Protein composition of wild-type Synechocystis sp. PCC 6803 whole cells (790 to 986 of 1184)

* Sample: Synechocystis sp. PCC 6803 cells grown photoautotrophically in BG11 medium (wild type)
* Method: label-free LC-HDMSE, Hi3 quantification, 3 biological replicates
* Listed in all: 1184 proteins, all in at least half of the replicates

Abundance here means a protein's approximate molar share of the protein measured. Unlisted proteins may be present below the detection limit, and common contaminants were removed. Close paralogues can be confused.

Phosphoribosylglycinamide formyltransferase (purN) [Q55172]: 94 ppm; Sll0445 protein (sll0445) [P74683]: 93 ppm; Lipid-A-disaccharide synthase (lpxB) [Q57310]: 93 ppm; NarL subfamily (sll0921) [P74298]: 93 ppm; Sll0048 protein (sll0048) [Q55437]: 92 ppm; Uncharacterized protein sll0936 (sll0936) [P72861]: 91 ppm; Bifunctional protein FolD (folD) [Q55626]: 91 ppm; Slr1612 protein (slr1612) [P72890]: 91 ppm; Uncharacterized protein slr1717 (slr1717) [P73846]: 91 ppm; 4-alpha-glucanotransferase (malQ) [P72785]: 91 ppm; Slr5088 protein (slr5088) [Q6ZEP2]: 90 ppm; Probable cysteine desulfurase (csd) [Q55793]: 90 ppm; Fibrillin (sll1568) [P73219]: 90 ppm; Sll1885 protein (sll1885) [P74119]: 89 ppm; UDP-N-acetylmuramate--L-alanine ligase (murC) [P74528]: 89 ppm; Sll1054 protein (sll1054) [P72646]: 89 ppm; Ycf23 protein (ycf23) [P73066]: 89 ppm; Sll0148 protein (sll0148) [P74453]: 88 ppm; CheA like protein (sll0043) [Q55443]: 88 ppm; Slr2000 protein (slr2000) [P73831]: 88 ppm; N(1)-aminopropylagmatine ureohydrolase (speB1) [P72703]: 88 ppm; ATP-dependent proteinase BsgA (sll0195) [Q55701]: 87 ppm; Cytochrome c6 (petJ) [P46445]: 86 ppm; Sll1358 protein (sll1358) [P73510]: 86 ppm; Ssr0693 protein (ssr0693) [P74793]: 86 ppm.
GDP-mannose pyrophosphorylase (rfbM) [P74172]: 86 ppm; Gamma-glutamyl phosphate reductase 1 (proA1) [P54902]: 85 ppm; Glycogen operon protein GlgX (glgX) [P73608]: 85 ppm; Glycerol-3-phosphate dehydrogenase [NAD(P)+] (gpsA) [P73033]: 85 ppm; Slr1363 protein (slr1363) [P73537]: 85 ppm; Beta-ketoacyl-[acyl-carrier-protein] synthase III (fabH) [P73951]: 85 ppm; Biosynthetic arginine decarboxylase 2 (speA2) [P72587]: 84 ppm; Slr1194 protein (slr1194) [P73342]: 84 ppm; Slr1150 protein (slr1150) [P73279]: 84 ppm; Slr1658 protein (slr1658) [P74659]: 84 ppm; Ssl1918 protein (ssl1918) [P73031]: 84 ppm; Sll0596 protein (sll0596) [Q55852]: 83 ppm; Sll0069 protein (sll0069) [Q55137]: 83 ppm; Histidine--tRNA ligase (hisS) [Q55653]: 82 ppm; GumB protein (gumB) [P73198]: 82 ppm; Slr0626 protein (slr0626) [Q55870]: 82 ppm; Sll1775 protein (sll1775) [P73619]: 82 ppm; Sll1308 protein (sll1308) [P73591]: 82 ppm; Extracellular solute-binding protein (slr1740) [P73732]: 82 ppm; Sll1862 protein (sll1862) [P74486]: 82 ppm; Formate-dependent phosphoribosylglycinamide formyltransferase (purT) [Q55336]: 81 ppm; Sll0752 protein (sll0752) [Q55627]: 81 ppm; Serine/threonine-protein kinase A (spkA) [Q9FAB3]: 81 ppm; Adenylate kinase 2 (adk2) [P72641]: 81 ppm; Cob(I)alamin adenosyltransferase (cobA) [P73874]: 81 ppm.
Soluble lytic transglycosylase (slt) [Q55476]: 80 ppm; Sll1628 protein (sll1628) [P73719]: 80 ppm; UDP-N-acetylglucosamine 1-carboxyvinyltransferase (murA) [Q55673]: 80 ppm; Putative biopolymer transport protein ExbD (slr0678) [P72942]: 80 ppm; Probable glutaredoxin ssr2061 (ssr2061) [P73492]: 80 ppm; Metalloprotease slr0863 (slr0863) [P73754]: 80 ppm; Putative diflavin flavoprotein A 3 (dfa3) [P74373]: 80 ppm; Slr0384 protein (slr0384) [Q55598]: 80 ppm; Sll0157 protein (sll0157) [Q55571]: 79 ppm; Slr0149 protein (slr0149) [P74448]: 79 ppm; N5-carboxyaminoimidazole ribonucleotide synthase (purK) [P74724]: 78 ppm; Uncharacterized protein sll0335 (sll0335) [Q55587]: 78 ppm; Succinate--CoA ligase (sucC) [P72927]: 78 ppm; 2-C-methyl-D-erythritol 2,4-cyclodiphosphate synthase (ispF) [P73426]: 78 ppm; NAD kinase 2 (nadK2) [P74430]: 78 ppm; Ssl3549 protein (ssl3549) [P74116]: 78 ppm; Inositol-1-monophosphatase (suhB) [P74158]: 77 ppm; Cytochrome b6/f complex iron-sulfur subunit (petC) [P74174]: 77 ppm; Conserved component of ABC transporter for natural amino acids (natA) [Q55164]: 77 ppm; Probable ketose 3-epimerase (sll1304) [P73599]: 76 ppm; Sll6017 protein (sll6017) [Q6YRS8]: 76 ppm; Slr1940 protein (slr1940) [P74500]: 75 ppm; Slr1505 protein (slr1505) [P73943]: 75 ppm; ATP-dependent zinc metalloprotease FtsH 1 (ftsH1) [P73179]: 75 ppm; Hydrogenase large subunit (hoxH) [P74018]: 74 ppm.
Slr1024 protein (slr1024) [P73135]: 74 ppm; Succinate dehydrogenase flavoprotein subunit (frdA) [P73479]: 74 ppm; Mitochondrial outer membrane 72K protein (mom72) [P72802]: 74 ppm; Sll0602 protein (sll0602) [Q55726]: 74 ppm; Sll0096 protein (sll0096) [Q55883]: 73 ppm; Succinyl-CoA synthetase (sucD) [P74286]: 73 ppm; Slr1772 protein (slr1772) [P72765]: 73 ppm; SrrA (srrA) [P73325]: 73 ppm; ATP-dependent dethiobiotin synthetase BioD (bioD) [Q55849]: 72 ppm; Slr0326 protein (slr0326) [Q55533]: 72 ppm; Indole-3-glycerol phosphate synthase (trpC) [Q55508]: 72 ppm; (S)-8-amino-7-oxononanoate synthase BioU (bioU) [Q55650]: 72 ppm; Slr2122 protein (slr2122) [P73989]: 71 ppm; Bifunctional protein ThiO/ThiG (thiO/thiG) [Q55710]: 71 ppm; Serine esterase (sll1284) [P73192]: 71 ppm; Slr1616 protein (slr1616) [P72894]: 71 ppm; Slr0287 protein (slr0287) [P74411]: 70 ppm; Circadian clock protein KaiC3 (kaiC3) [P74503]: 70 ppm; Slr0442 protein (slr0442) [P74375]: 70 ppm; Phosphate import ATP-binding protein PstB 3 (pstB3) [P73788]: 70 ppm; ATP phosphoribosyltransferase (hisG) [Q55503]: 70 ppm; Sll0376 protein (sll0376) [Q55751]: 70 ppm; Slr0581 protein (slr0581) [Q55408]: 70 ppm; Sll0513 protein (sll0513) [Q55474]: 69 ppm; Slr1659 protein (slr1659) [P74660]: 69 ppm.
Slr0825 protein (slr0825) [Q55413]: 69 ppm; CinA-like protein (slr0427) [Q55760]: 69 ppm; Slr0338 protein (slr0338) [Q55548]: 68 ppm; Slr1512 protein (slr1512) [P73953]: 68 ppm; Uncharacterized protein slr1353 (slr1353) [P42350]: 68 ppm; Sll0524 protein (sll0524) [Q55521]: 68 ppm; Slr1043 protein (slr1043) [P73007]: 68 ppm; Dioxygenase (slr1648) [P74370]: 68 ppm; Deoxyribodipyrimidine photo-lyase (phrA) [Q55081]: 67 ppm; Slr1944 protein (slr1944) [P74506]: 67 ppm; ATP-dependent DNA helicase (uvrD) [P73465]: 66 ppm; Phosphoglycerate mutase (gpmB) [P72649]: 66 ppm; Methionine aminopeptidase A (slr0918) [P53579]: 66 ppm; Slr0912 protein (slr0912) [Q55376]: 66 ppm; Delta(24)-sterol C-methyltransferase (erg6) [Q55809]: 65 ppm; Uncharacterized protein (ssl5113) [Q6ZEL7]: 64 ppm; Ammonium transport protein (cysQ) [Q55507]: 64 ppm; Sll1071 protein (sll1071) [P73281]: 64 ppm; Uncharacterized protein sll1770 (sll1770) [P73627]: 64 ppm; Uncharacterized WD repeat-containing protein slr1410 (slr1410) [P73595]: 64 ppm; Sll0066 protein (sll0066) [Q55140]: 63 ppm; Glutamate--cysteine ligase (slr0990) [P74515]: 63 ppm; Response regulator like protein (ssl0564) [Q55540]: 63 ppm; 2-methyl-6-phytyl-1,4-hydroquinone methyltransferase (sll0418) [P74388]: 63 ppm; Non-heme chloroperoxidase (sll5080) [Q6ZEQ0]: 63 ppm.
L-threonine dehydratase (ilvA) [P73375]: 63 ppm; CheA like protein (sll1296) [P73172]: 63 ppm; Molybdopterin molybdenumtransferase (moeA) [Q55368]: 63 ppm; Sll1866 protein (sll1866) [P74144]: 62 ppm; Carbonic anhydrase (icfA) [Q55136]: 62 ppm; Slr0105 protein (slr0105) [Q55876]: 61 ppm; Aminomethyltransferase (gcvT) [P54261]: 61 ppm; D-alanyl-D-alanine dipeptidase (ddpX) [P74268]: 61 ppm; Orotidine 5'-phosphate decarboxylase (pyrF) [P73761]: 61 ppm; Succinate dehydrogenase iron-sulfur subunit (sdhB) [P73723]: 61 ppm; NADH dehydrogenase (ndh) [P74614]: 60 ppm; Biliverdin reductase (bvdR) [P72782]: 60 ppm; Putative protease slr0021 (slr0021) [Q55682]: 60 ppm; Slr0111 protein (slr0111) [Q55887]: 60 ppm; Sll1620 protein (sll1620) [P73730]: 60 ppm; Probable hydrolase sll0100 (sll0100) [P54984]: 60 ppm; Slr1931 protein (slr1931) [P74483]: 60 ppm; Slr1618 protein (slr1618) [P72896]: 59 ppm; ABC transporter (slr0864) [P73758]: 59 ppm; Phosphate transport system permease protein (pstC) [Q55198]: 59 ppm; Sll0318 protein (sll0318) [Q57473]: 59 ppm; CobW protein (cobW) [Q55822]: 58 ppm; Sll0443 protein (sll0443) [P74685]: 58 ppm; Slr1207 protein (slr1207) [P73357]: 58 ppm; Sll0236 protein (sll0236) [P73902]: 57 ppm.
Slr0110 protein (slr0110) [Q55886]: 57 ppm; Putative amidase (sll0828) [Q55424]: 57 ppm; Phosphoadenosine 5'-phosphosulfate reductase (cysH) [P72794]: 56 ppm; Slr1861 protein (slr1861) [P73611]: 56 ppm; Sll1892 protein (sll1892) [P74107]: 56 ppm; Putative serine protease HhoB (hhoB) [P73940]: 56 ppm; Slr0168 protein (slr0168) [Q55549]: 56 ppm; Slr0586 protein (slr0586) [P74722]: 56 ppm; Slr1438 protein (slr1438) [P73504]: 56 ppm; UTP--glucose-1-phosphate uridylyltransferase (cugP) [P74285]: 56 ppm; Glycine dehydrogenase (decarboxylating) (gcvP) [P74416]: 55 ppm; Dihydroorotate dehydrogenase (quinone) (pyrD) [P74782]: 55 ppm; Uncharacterized oxidoreductase sll0816 (sll0816) [P74041]: 55 ppm; Urease subunit gamma (ureA) [P73796]: 54 ppm; Sll0471 protein (sll0471) [Q55846]: 54 ppm; Carboxyaminopropylagmatine decarboxylase (sll0873) [P73562]: 54 ppm; Imidazole glycerol phosphate synthase subunit HisF (hisF) [P74106]: 54 ppm; Sll0007 protein (sll0007) [Q55678]: 54 ppm; Sll1734 protein (sll1734) [P73393]: 54 ppm; Ribonucleoside-diphosphate reductase subunit alpha (nrdA) [P74240]: 54 ppm; Uncharacterized protein sll0400 (sll0400) [Q55129]: 54 ppm; ATP-dependent 6-phosphofructokinase 1 (pfkA1) [P72830]: 53 ppm; Glucokinase (glk) [Q55855]: 53 ppm; Peptide chain release factor 3 (prfC) [P73473]: 53 ppm; Slr0280 protein (slr0280) [P74396]: 53 ppm.
Slr0635 protein (slr0635) [Q55712]: 53 ppm; Ssr2047 protein (ssr2047) [P73478]: 52 ppm; Biosynthetic arginine decarboxylase 1 (speA1) [P74576]: 51 ppm; Slr2018 protein (slr2018) [P73238]: 51 ppm; Bifunctional pantoate ligase/cytidylate kinase (panC/cmk) [Q55074]: 51 ppm; Slr0667 protein (slr0667) [P74584]: 51 ppm; PatA subfamily (slr1693) [P74294]: 51 ppm; 4-hydroxy-3-methylbut-2-enyl diphosphate reductase (ispH) [Q55643]: 50 ppm; Uncharacterized ABC transporter ATP-binding protein sll0415 (sll0415) [P22040]: 50 ppm; Ribonuclease HI (rnhA) [Q55801]: 50 ppm; Sll0147 protein (sll0147) [P74454]: 50 ppm; Slr0209 protein (slr0209) [Q55782]: 50 ppm; Sll0456 protein (sll0456) [Q55184]: 50 ppm; Biotin synthase (bioB) [P73538]: 50 ppm; Acetyl-coenzyme A carboxylase carboxyl transferase subunit beta (accD) [Q57417]: 50 ppm; HglK (hglK) [P73963]: 50 ppm; Magnesium-chelatase subunit ChlD (chlD) [P72772]: 50 ppm; Penicillin-binding protein 1A (ponA) [Q55683]: 50 ppm; Peptide methionine sulfoxide reductase MsrA 2 (msrA2) [P72800]: 49 ppm; Putative cell division topological specificity factor (minE) [Q55899]: 49 ppm; Probable thylakoid lumen protein sll0997 (sll0997) [P73126]: 48 ppm; Slr1668 protein (slr1668) [P74673]: 48 ppm.